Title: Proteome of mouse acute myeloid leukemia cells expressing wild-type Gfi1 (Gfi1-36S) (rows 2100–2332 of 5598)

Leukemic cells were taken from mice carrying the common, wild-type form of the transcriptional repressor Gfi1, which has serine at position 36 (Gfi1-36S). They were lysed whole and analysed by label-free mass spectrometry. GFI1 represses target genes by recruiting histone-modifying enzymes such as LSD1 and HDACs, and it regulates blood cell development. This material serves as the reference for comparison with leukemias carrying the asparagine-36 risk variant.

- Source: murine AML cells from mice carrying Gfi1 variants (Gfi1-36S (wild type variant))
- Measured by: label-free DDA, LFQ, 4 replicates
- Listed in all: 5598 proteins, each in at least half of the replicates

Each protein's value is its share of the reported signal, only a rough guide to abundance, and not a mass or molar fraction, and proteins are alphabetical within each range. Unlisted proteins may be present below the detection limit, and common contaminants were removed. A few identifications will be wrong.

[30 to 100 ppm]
Abcd1; Abhd11; Abhd14b; Acad8; Acbd3; Acsl4; Acyp1; Adgre5; Ahsg; Aldh1b1; Ankhd1; Ankle2; Arf6; Arfip1; Arhgap9; Arid2; Arid3a; Arih1; Armc8; Asrgl1; Atp2b1; Brd2; Bysl; Cbr1; Cc2d1b; Ccdc12; Ccdc124; Ccdc47; Ccdc93; Cdadc1.
Cebpz; Cert1; Cfdp1; Chaf1a; Chmp1b2; Cmpk2; Cnot9; Coasy; Comt; Cops8; Creb1; Creld2; Crnkl1; Cryl1; Ctps2; Cul5; Cyba; Cyth4; Dap3; Dcaf8; Dctpp1; Ddx56; Decr1; Dhx29; Dhx30; Dnajb1; Dnase2; Dnttip2; Dus3l; Eif2b2.
Eif2b3; Eloa; Elp3; Eml3; Enoph1; Ercc6l; Exoc2; Exoc5; Exosc5; Faf2; Far1; Fip1l1; Foxp1; Ftsj3; Fubp3; Fv4; Galk2; Gbp2; Glmp; Gnas; Gne; Hint2; Hirip3; Hook3; Hpf1; Hspa1a; Hspg2; Htatsf1; Hypk; Ifi35.
Ipo11; Irak4; Isoc2a; Itga4; Itga6; Ivns1abp; Keap1; Kif13b; Lancl2; Lhpp; Limd2; Lipa; Lmna; Lpxn; Lsm12; Lsm14a; Lxn; Mad1l1; Map2k3; Memo1; Mgl2; Mia2; Mrfap1; Mtor; Nadk; Ncoa5; Ndufa13; Ndufa5; Ndufab1; Ndufb5.
Ndufs4; Nelfb; Nipsnap3b; Nisch; Noc2l; Noc3l; Nol6; Nptn; Nudcd2; Nup37; Nup88; Nvl; Oas1a; Ociad1; Ostc; Palm; Paox; Parn; Pdcd5; Pde12; Plek; Pmpcb; Pnpo; Pnpt1; Ppp1r18; Ppt1; Prex1; Prim1; Prkaa1; Prkag1.
Prpsap1; Psmd9; Psmg1; Pstpip2; Ptgr2; Pum2; Rab31; Rab3gap1; Rab3gap2; Rab8b; Rabep2; Rassf2; Rbm27; Rbm28; Rer1; Rif1; Riox1; Riox2; Rnaseh2b; Rnaseh2c; Rnf40; Rpap3; Rprd2; Rrp1b; Rrp9; Scrn2; Sec11a; Sec61b; Seh1l; Sephs2.
Slc16a3; Smap; Smpd4; Smyd5; Snapin; Soat1; Spag7; Spg7; Spi1; Sptlc1; Sqor; Ssu72; Suz12; Syne1; Tbc1d5; Tbl2; Thoc5; Timm8a1; Tm9sf4; Tmem33; Tomm20; Topbp1; Tradd; Trappc8; Tsfm; Tuba1a/Tuba3a; Tubb6; Twf1; Txndc17; Ube2q1.
Ube2z; Ubqln2; Ufd1; Ugdh; Usp8; Utp14a; Utp15; Utp4; Utrn; Vav3; Vps33a; Vps36; Vps39; Vps41; Vps51; Wdr3; Wdr36; Wdr46; Wnk1; Xpo4; Ykt6; Zc3h18; Zfr.